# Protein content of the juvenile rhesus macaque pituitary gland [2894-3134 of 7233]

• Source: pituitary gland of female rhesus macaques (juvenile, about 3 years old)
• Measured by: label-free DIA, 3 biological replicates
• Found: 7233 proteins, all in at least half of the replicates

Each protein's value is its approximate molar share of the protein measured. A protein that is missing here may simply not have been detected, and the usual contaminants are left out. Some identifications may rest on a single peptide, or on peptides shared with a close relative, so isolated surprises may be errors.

| id | accession | protein | amount (ppm) | detected in |
| --- | --- | --- | --- | --- |
| EGK_13910 | G7MLT7 | Asparagine synthetase [glutamine-hydrolyzing] | 17 | 3/3 |
| PPL | F6RZ23 | Periplakin | 17 | 3/3 |
| ACSL1 | G7MSE1 | Long-chain-fatty-acid--CoA ligase | 17 | 3/3 |
| CHP1 | A0A1D5R6I4 | Calcineurin like EF-hand protein 1 | 17 | 3/3 |
| CRELD2 | A0A1D5Q6J8 | protein disulfide-isomerase | 17 | 3/3 |
| UBA5 | F7DF48 | Ubiquitin-like modifier-activating enzyme 5 | 17 | 3/3 |
| ADSL | H9F8L9 | Adenylosuccinate lyase | 17 | 3/3 |
| PDK3 | A0A1D5Q6T5 | Protein-serine/threonine kinase | 17 | 3/3 |
| A0A1D5QV72 | A0A1D5QV72 |  | 17 | 3/3 |
| CASP3 | H9G0F5 | Caspase-3 | 17 | 3/3 |
| PAF1 | G7NNK8 | RNA polymerase II-associated factor 1 homolog | 16 | 3/3 |
| RECQL | F7G353 | ATP-dependent DNA helicase | 16 | 3/3 |
| CCDC90B | H9EVQ3 | Coiled-coil domain-containing protein 90B, mitochondrial | 16 | 3/3 |
| EGK_00246 | G7MH17 | UBA domain-containing protein | 16 | 3/3 |
| EGK_04169 | G7N5F7 | Glycolipid transfer protein | 16 | 3/3 |
| TSC22D4 | H9G096 | TSC22 domain family member 4 | 16 | 3/3 |
| A0A1D5Q7N3 | A0A1D5Q7N3 |  | 16 | 3/3 |
| SMARCE1 | A0A1D5QFB4 | SWI/SNF-related matrix-associated actin-dependent regulator of chromatin subfamily E member 1 | 16 | 3/3 |
| MAGED2 | F7E9N0 | MAGE family member D2 | 16 | 3/3 |
| SRRM1 | A0A1D5R2S0 | Serine and arginine repetitive matrix 1 | 16 | 3/3 |
| TRAPPC6B | A0A1D5Q1H0 | Trafficking protein particle complex subunit 6B | 16 | 3/3 |
| SSPN | A0A1D5R6U4 | Sarcospan | 16 | 3/3 |
| SH3GL2 | A0A1D5QW13 | SH3 domain containing GRB2 like 2, endophilin A1 | 16 | 3/3 |
| DYNC1I2 | H9FQT8 | Cytoplasmic dynein 1 intermediate chain 2 | 16 | 3/3 |
| EGK_11564 | G7ML30 | Inter-alpha-trypsin inhibitor heavy chain 4 | 16 | 3/3 |
| A0A1D5QF55 | A0A1D5QF55 |  | 16 | 3/3 |
| HIKESHI | F7F804 | Protein Hikeshi | 16 | 3/3 |
| NUDT12 | F7H9P5 | NAD-capped RNA hydrolase NUDT12 | 16 | 3/3 |
| A0A1D5QWN5 | A0A1D5QWN5 | Ig-like domain-containing protein | 16 | 2/3 |
| CXADR | F7FY16 | CXADR Ig-like cell adhesion molecule | 16 | 3/3 |
| G7MVQ3 | G7MVQ3 |  | 16 | 3/3 |
| BZW1 | F6ZFX8 | Basic leucine zipper and W2 domains 1 | 16 | 3/3 |
| B4GALT5 | F6UWL7 | glucosylceramide beta-1,4-galactosyltransferase | 16 | 3/3 |
| A0A1D5QCL9 | A0A1D5QCL9 |  | 16 | 3/3 |
| PSAT1 | F7H2J8 | Phosphoserine aminotransferase | 16 | 3/3 |
| A0A1D5Q761 | A0A1D5Q761 |  | 16 | 3/3 |
| EGK_04781 | G7N8W0 | Tensin-1 | 16 | 3/3 |
| VPS18 | F7G761 | Vacuolar protein sorting-associated protein 18 homolog | 16 | 3/3 |
| PYCR3 | F7FLW2 | Pyrroline-5-carboxylate reductase | 16 | 3/3 |
| A0A1D5Q3W5 | A0A1D5Q3W5 |  | 16 | 3/3 |
| ARF6 | F6RLV0 | ADP-ribosylation factor 6 | 16 | 3/3 |
| G7MS39 | G7MS39 |  | 16 | 3/3 |
| GLB1 | A0A1D5QY12 | Beta-galactosidase | 16 | 3/3 |
| QSOX2 | F7AGY8 | Sulfhydryl oxidase | 16 | 3/3 |
| SLIT1 | F7CX22 | Slit homolog 1 protein | 16 | 3/3 |
| EGK_01587 | G7MEE0 | Serine/threonine-protein kinase MRCK alpha | 16 | 3/3 |
| SRPRA | F6ZRH2 | Signal recognition particle receptor subunit alpha | 16 | 3/3 |
| G7N8I5 | G7N8I5 |  | 16 | 3/3 |
| SYNE3 | A0A1D5QJN6 | Nesprin-3 | 16 | 3/3 |
| F7GSG4 | F7GSG4 |  | 16 | 3/3 |
| F7BNM4 | F7BNM4 |  | 16 | 3/3 |
| UBE2Q2 | H9FSU2 | F-box only protein 22 isoform a | 16 | 3/3 |
| UBLCP1 | F6VI02 | Ubiquitin-like domain-containing CTD phosphatase 1 | 16 | 3/3 |
| A0A1D5QKE5 | A0A1D5QKE5 |  | 16 | 3/3 |
| DBT | A0A1D5R7T4 | Dihydrolipoamide acetyltransferase component of pyruvate dehydrogenase complex | 16 | 3/3 |
| C4BPA | F6RNZ2 | C4b-binding protein alpha chain | 16 | 3/3 |
| AGTRAP | A0A1D5REK8 | Angiotensin II receptor associated protein | 16 | 3/3 |
| F2 | A0N064 | Prothrombin | 16 | 3/3 |
| F7G4E9 | F7G4E9 |  | 16 | 3/3 |
| F6W1J6 | F6W1J6 |  | 16 | 3/3 |
| GUSB | H9FTK4 | Beta-glucuronidase | 16 | 3/3 |
| TJP1 | A0A1D5QHY2 | Zona occludens protein 1 | 16 | 3/3 |
| A0A1D5Q3F5 | A0A1D5Q3F5 |  | 16 | 3/3 |
| SYNJ1 | F7DSU6 | Synaptojanin-1 | 16 | 3/3 |
| WIBG | G7N7A4 | Partner of Y14 and mago isoform 1 | 16 | 3/3 |
| ARHGAP18 | F6W8H8 | Rho GTPase-activating protein 18 | 16 | 3/3 |
| TAPT1 | F7GLW1 | Transmembrane anterior posterior transformation 1 | 16 | 3/3 |
| ACAP2 | F6XJJ0 | Arf-GAP with coiled-coil, ANK repeat and PH domain-containing protein | 16 | 3/3 |
| EGK_05023 | G7NB79 | EARP and GARP complex-interacting protein 1 | 16 | 3/3 |
| TGFBR3 | F7GLX3 | Transforming growth factor beta receptor type 3 | 16 | 3/3 |
| SELENOF | A0A1D5R8W7 | Selenoprotein F | 16 | 3/3 |
| JAGN1 | G7MKR7 | Protein jagunal homolog 1 | 16 | 3/3 |
| XPO4 | F7A687 | Exportin-4 | 16 | 3/3 |
| QPCTL | F7E1J2 | Glutaminyl-peptide cyclotransferase-like protein | 16 | 3/3 |
| CDK9 | H9FNK6 | Cyclin-dependent kinase 9 | 16 | 3/3 |
| TBC1D5 | G7MJW9 | TBC1 domain family member 5 | 16 | 3/3 |
| ACOT9 | F6ZBG5 | Acyl-CoA thioesterase 9 | 16 | 3/3 |
| CASP6 | A0A1D5RJK7 | Caspase-6 | 16 | 3/3 |
| A0A1D5QZS0 | A0A1D5QZS0 |  | 16 | 3/3 |
| FLYWCH2 | F7C0Y1 | FLYWCH family member 2 | 16 | 3/3 |
| EGK_12412 | G7NP59 | Tumor necrosis factor receptor superfamily member 12A | 16 | 3/3 |
| QPCT | F7GTQ0 | Glutaminyl-peptide cyclotransferase | 16 | 3/3 |
| ADCYAP1 | H9F2E8 | Pituitary adenylate cyclase-activating polypeptide | 16 | 2/3 |
| CLYBL | F7ETT5 | Citramalyl-CoA lyase, mitochondrial | 16 | 3/3 |
| MLYCD | H9FS32 | Malonyl-CoA decarboxylase, mitochondrial | 16 | 3/3 |
| CCDC93 | H9FW32 | Coiled-coil domain-containing protein 93 | 16 | 3/3 |
| EEA1 | A0A1D5RFK5 | Early endosome antigen 1 | 16 | 3/3 |
| METAP1 | F7GMH6 | Methionine aminopeptidase | 16 | 3/3 |
| TMCO3 | A0A1D5QJL9 | Transmembrane and coiled-coil domains 3 | 16 | 3/3 |
| CDKN1B | A0A1D5RC88 | Cyclin-dependent kinase inhibitor 1B | 16 | 3/3 |
| FCSK | F7EJR2 | L-fucose kinase | 16 | 3/3 |
| A0A1D5QQI2 | A0A1D5QQI2 |  | 16 | 3/3 |
| GRSF1 | F6X6F5 | G-rich sequence factor 1 | 16 | 3/3 |
| GRPEL1 | F6PNE3 | GrpE protein homolog | 16 | 3/3 |
| COMMD2 | F6XXB1 | COMM domain containing 2 | 16 | 3/3 |
| A0A1D5QD48 | A0A1D5QD48 |  | 16 | 3/3 |
| KRTCAP2 | F7HTS8 | Dolichyl-diphosphooligosaccharide--protein glycosyltransferase subunit KCP2 | 16 | 3/3 |
| CDC42BPB | H9EPJ0 | Serine/threonine-protein kinase MRCK beta | 16 | 3/3 |
| EXOC7 | H9FRW4 | Exocyst complex component 7 | 16 | 3/3 |
| EGK_12750 | G7NP90 | T-cell immunomodulatory protein | 16 | 3/3 |
| GBF1 | F7GVX8 | Golgi-specific brefeldin A-resistance guanine nucleotide exchange factor 1 | 16 | 3/3 |
| MRPS18A | H9FWJ2 | Large ribosomal subunit protein mL66 | 16 | 3/3 |
| F6PIR9 | F6PIR9 |  | 16 | 3/3 |
| TMEM201 | I2CWL5 | Transmembrane protein 201 | 16 | 3/3 |
| PCMTD1 | F7EGP9 | Protein-L-isoaspartate O-methyltransferase domain-containing protein 1 | 16 | 3/3 |
| ARFIP1 | F6X0L5 | ADP ribosylation factor interacting protein 1 | 16 | 3/3 |
| ATP1B2 | G7NIG8 | Sodium/potassium-transporting ATPase subunit beta | 16 | 3/3 |
| A0A1D5QFW4 | A0A1D5QFW4 |  | 16 | 3/3 |
| A0A1D5R216 | A0A1D5R216 |  | 16 | 3/3 |
| USE1 | H9Z3S9 | Vesicle transport protein USE1 | 16 | 3/3 |
| POMGNT2 | G7MIX1 | Protein O-linked-mannose beta-1,4-N-acetylglucosaminyltransferase 2 | 16 | 3/3 |
| EXOC1 | F7F541 | Exocyst complex component 1 | 16 | 3/3 |
| SIRT5 | G7MQR7 | NAD-dependent protein deacylase sirtuin-5, mitochondrial | 16 | 3/3 |
| PTDSS2 | H9G077 | Phosphatidylserine synthase | 16 | 3/3 |
| GBA | H9FSU9 | Glucosylceramidase | 16 | 3/3 |
| EGK_13649 | G7MP38 | Argininosuccinate lyase | 16 | 3/3 |
| EDC4 | F7HN31 | Enhancer of mRNA-decapping protein 4 | 16 | 3/3 |
| F7ALL1 | F7ALL1 |  | 16 | 3/3 |
| LIMCH1 | H9FRK1 | LIM and calponin homology domains-containing protein 1 isoform c | 16 | 3/3 |
| A0A1D5QWP0 | A0A1D5QWP0 |  | 16 | 3/3 |
| SNX6 | F7FEN7 | Sorting nexin | 15 | 3/3 |
| FAM103A1 | F6SCC9 | RNA guanine-7 methyltransferase activating subunit | 15 | 3/3 |
| EGK_14674 | G7MRF5 | Small ribosomal subunit protein mS40 | 15 | 3/3 |
| MARK2 | H9FR04 | Serine/threonine-protein kinase MARK2 | 15 | 3/3 |
| MMS19 | I0FIF7 | MMS19 nucleotide excision repair protein | 15 | 3/3 |
| A0A1D5Q3I6 | A0A1D5Q3I6 |  | 15 | 3/3 |
| A0A1D5QEH5 | A0A1D5QEH5 |  | 15 | 3/3 |
| DBN1 | F6WFH5 | Drebrin | 15 | 3/3 |
| A0A1D5Q2L2 | A0A1D5Q2L2 |  | 15 | 3/3 |
| LRRC8C | F7HLE0 | Volume-regulated anion channel subunit LRRC8C | 15 | 3/3 |
| POMGNT1 | A0A1D5QKD7 | Protein O-linked-mannose beta-1,2-N-acetylglucosaminyltransferase | 15 | 3/3 |
| F7HTP1 | F7HTP1 |  | 15 | 3/3 |
| ALG2 | A0A1D5Q4X5 | Alpha-1,3/1,6-mannosyltransferase ALG2 | 15 | 3/3 |
| F7H5T4 | F7H5T4 |  | 15 | 3/3 |
| TMEM35A | G7NSG4 | Novel acetylcholine receptor chaperone | 15 | 3/3 |
| EGK_13993 | G7MM09 | Immediate early response 3-interacting protein 1 | 15 | 3/3 |
| G7MSK1 | G7MSK1 |  | 15 | 3/3 |
| F7HRB8 | F7HRB8 |  | 15 | 3/3 |
| PIGS | F6V7D0 | Phosphatidylinositol glycan anchor biosynthesis class S | 15 | 3/3 |
| F7B2W8 | F7B2W8 |  | 15 | 3/3 |
| GNPDA1 | G7MVC5 | Glucosamine-6-phosphate isomerase | 15 | 3/3 |
| EPM2A | A0A1D5QSJ5 | EPM2A glucan phosphatase, laforin | 15 | 3/3 |
| PARVB | F6Y5A6 | Parvin beta | 15 | 3/3 |
| FAM120B | A0A1D5QFK4 | Constitutive coactivator of peroxisome proliferator-activated receptor gamma | 15 | 3/3 |
| I2CYW8 | I2CYW8 |  | 15 | 3/3 |
| MRPL45 | H9EXN4 | Large ribosomal subunit protein mL45 | 15 | 3/3 |
| F6XX70 | F6XX70 |  | 15 | 3/3 |
| VPS4A | F6TV85 | Beta-2-syntrophin | 15 | 3/3 |
| A0A1D5RK09 | A0A1D5RK09 |  | 15 | 3/3 |
| LOC722305 | F6TLI5 | Ovostatin homolog 2-like | 15 | 2/3 |
| ARMCX3 | F6RKR8 | Armadillo repeat-containing X-linked protein 3 | 15 | 3/3 |
| POLR2L | F7BMA6 | DNA-directed RNA polymerases I, II, and III subunit RPABC5 | 15 | 3/3 |
| RAP1A | F7GH95 | small monomeric GTPase | 15 | 3/3 |
| A0A1D5R7T5 | A0A1D5R7T5 |  | 15 | 3/3 |
| FEN1 | F7H3Z6 | Flap endonuclease 1 | 15 | 3/3 |
| CAPG | G7NAI4 | Macrophage-capping protein | 15 | 3/3 |
| A0A1D5RAI8 | A0A1D5RAI8 |  | 15 | 3/3 |
| CRBN | A0A1D5R5B6 | Protein cereblon | 15 | 3/3 |
| CYLD | F6VMX6 | Ubiquitin carboxyl-terminal hydrolase CYLD | 15 | 3/3 |
| TCP11L2 | F6S8U5 | T-complex 11 like 2 | 15 | 2/3 |
| TANGO2 | H9ERA9 | Transport and golgi organization 2 homolog | 15 | 3/3 |
| MGARP | F7HQ57 | Mitochondria localized glutamic acid rich protein | 15 | 3/3 |
| PRKAA1 | F7HR71 | 5'-AMP-activated protein kinase catalytic subunit alpha-1 | 15 | 3/3 |
| EGK_11301 | G7MKC1 | N-alpha-acetyltransferase 50 | 15 | 3/3 |
| GFM2 | A0A1D5RD26 | Ribosome-releasing factor 2, mitochondrial | 15 | 3/3 |
| WASF2 | F7E520 | Wiskott-Aldrich syndrome protein family member | 15 | 3/3 |
| EGK_04221 | G7N5Q2 | Phospholipase B-like | 15 | 3/3 |
| UMPS | F7H6L5 | Uridine 5'-monophosphate synthase | 15 | 3/3 |
| PDPR | F6RY22 | Pyruvate dehydrogenase phosphatase regulatory subunit, mitochondrial | 15 | 3/3 |
| MRPS28 | F6Z4T0 | Mitochondrial ribosomal protein S28 | 15 | 3/3 |
| ATL1 | F6X4P5 | Atlastin-1 | 15 | 3/3 |
| ZNF259 | H9G1D2 | Zinc finger protein ZPR1 | 15 | 3/3 |
| MAN2B2 | F7GM36 | Alpha-mannosidase | 15 | 3/3 |
| KIAA0513 | F7HN29 | KIAA0513 | 15 | 3/3 |
| NDRG3 | F6SHZ2 | NDRG family member 3 | 15 | 3/3 |
| USP47 | F6WNB6 | Ubiquitin carboxyl-terminal hydrolase 47 | 15 | 3/3 |
| F6Y6B5 | F6Y6B5 |  | 15 | 3/3 |
| LOC714001 | F6TWY4 | Histone H2B | 15 | 3/3 |
| UAP1 | F7CXU2 | UDP-N-acetylhexosamine pyrophosphorylase | 15 | 3/3 |
| PITRM1 | H9F6Q1 | Presequence protease, mitochondrial | 15 | 3/3 |
| ZKSCAN1 | F6UAQ9 | Zinc finger protein with KRAB and SCAN domains 1 | 15 | 3/3 |
| GIMAP8 | F7FRE9 | GTPase IMAP family member 8 | 15 | 3/3 |
| PPP4C | F6SRT0 | Serine/threonine-protein phosphatase | 15 | 3/3 |
| TMEM214 | H9F5B2 | Transmembrane protein 214 isoform 1 | 15 | 3/3 |
| PRP4K | H9G1E3 | Serine/threonine-protein kinase PRP4 homolog | 15 | 3/3 |
| F7FXC0 | F7FXC0 |  | 15 | 3/3 |
| RAPGEF4 | A0A1D5QP16 | Rap guanine nucleotide exchange factor 4 | 15 | 3/3 |
| A0A1D5RCH0 | A0A1D5RCH0 |  | 15 | 3/3 |
| TMEM126A | F6W686 | Transmembrane protein 126A | 15 | 3/3 |
| POLR2D | F6V9J1 | DNA-directed RNA polymerase II subunit RPB4 | 15 | 3/3 |
| VPS16 | F7CSJ5 | Vacuolar protein sorting-associated protein 16 homolog | 15 | 3/3 |
| F6TP61 | F6TP61 |  | 15 | 3/3 |
| A0A1D5R7G8 | A0A1D5R7G8 |  | 15 | 3/3 |
| MRPS23 | F7FWQ8 | Small ribosomal subunit protein mS23 | 15 | 3/3 |
| EIF2B4 | H9ERK5 | Translation initiation factor eIF2B subunit delta | 15 | 3/3 |
| A0A1D5R5H5 | A0A1D5R5H5 |  | 15 | 3/3 |
| F6WHG3 | F6WHG3 |  | 15 | 3/3 |
| HS1BP3 | H9EXH5 | HCLS1-binding protein 3 | 15 | 3/3 |
| RAE1 | F6X9Q4 | Rae1 protein homolog | 15 | 3/3 |
| NDRG1 | F6SHZ8 | N-myc downstream regulated 1 | 15 | 3/3 |
| ARIH1 | H9FAM0 | E3 ubiquitin-protein ligase ARIH1 | 15 | 3/3 |
| CHORDC1 | G7NBF7 | Cysteine and histidine-rich domain-containing protein 1 | 15 | 3/3 |
| PIGO | F7H2K2 | GPI ethanolamine phosphate transferase 3, catalytic subunit | 15 | 3/3 |
| PTPRA | F6TLA3 | Receptor-type tyrosine-protein phosphatase alpha | 15 | 3/3 |
| OSBPL8 | A0A1D5R0T7 | Oxysterol-binding protein | 15 | 3/3 |
| TMEM106B | A0A1D5Q515 | Transmembrane protein 106B | 15 | 3/3 |
| A0A1D5QG54 | A0A1D5QG54 |  | 15 | 3/3 |
| EPN1 | A0A1D5RGX9 | Epsin 1 | 15 | 3/3 |
| A0A1D5Q263 | A0A1D5Q263 |  | 15 | 3/3 |
| EGK_14128 | G7MMC7 | Zinc finger C3HC-type containing 1 | 15 | 3/3 |
| H9FPV3 | H9FPV3 |  | 15 | 3/3 |
| F6YJI3 | F6YJI3 |  | 15 | 3/3 |
| EGK_05904 | G7NBU8 | Large ribosomal subunit protein bL21m | 15 | 3/3 |
| EGK_01210 | G7MGF2 | Core Histone H2A/H2B/H3 domain-containing protein | 15 | 3/3 |
| F6V489 | F6V489 |  | 15 | 3/3 |
| A0A1D5QAC7 | A0A1D5QAC7 |  | 15 | 3/3 |
| ATAD1 | A0A1D5R0U6 | Outer mitochondrial transmembrane helix translocase | 15 | 3/3 |
| SELK | F6SI80 | Selenoprotein K | 15 | 3/3 |
| A0A1D5R4G0 | A0A1D5R4G0 |  | 15 | 3/3 |
| EGK_08151 | G7NIH5 | Uncharacterized protein | 15 | 3/3 |
| PTK7 | F7G3Z5 | Inactive tyrosine-protein kinase 7 | 15 | 3/3 |
| FXR2 | F6ZDG6 | FMR1 autosomal homolog 2 | 15 | 3/3 |
| FOLR1 | F7BP60 | Folate receptor alpha | 15 | 3/3 |
| RAB34 | F7F6Z6 | Ras-related protein Rab-34 | 15 | 3/3 |
| SQOR | F6S067 | Sulfide:quinone oxidoreductase, mitochondrial | 15 | 3/3 |
| BIN1 | A0A1D5Q949 | Bridging integrator 1 | 15 | 3/3 |
| PPP1R3F | I2CUT1 | Protein phosphatase 1 regulatory subunit 3F isoform 1 | 15 | 3/3 |
| EGK_19992 | G7N0Y6 | Kazal type serine peptidase inhibitor domain 1 | 15 | 3/3 |
| PRPF38A | H9EQH0 | Pre-mRNA-splicing factor 38A | 15 | 3/3 |
| MTA3 | A0A1D5QQI1 | Metastasis associated 1 family member 3 | 15 | 3/3 |
| PARP3 | F6ZFV9 | Poly [ADP-ribose] polymerase | 15 | 3/3 |
| C1GALT1C1 | F6TJI6 | C1GALT1-specific chaperone 1 | 15 | 3/3 |
| A0A1D5QTY4 | A0A1D5QTY4 |  | 15 | 2/3 |
| A0A1D5QZN6 | A0A1D5QZN6 |  | 15 | 3/3 |
| FAM114A2 | H9EVR8 | Protein FAM114A2 | 15 | 3/3 |
| F6WI08 | F6WI08 |  | 15 | 3/3 |
| APBB3 | F7FZU7 | Steroid receptor RNA activator 1 | 15 | 3/3 |
| MRPL39 | F6WBD3 | Large ribosomal subunit protein mL39 | 15 | 3/3 |
| PTER | A0A1D5QTI2 | N-acetyltaurine hydrolase | 15 | 3/3 |
| TRAPPC5 | G7NN93 | Trafficking protein particle complex subunit 5 | 15 | 3/3 |
| ABHD17B | F7A7W3 | Alpha/beta hydrolase domain-containing protein 17B | 15 | 3/3 |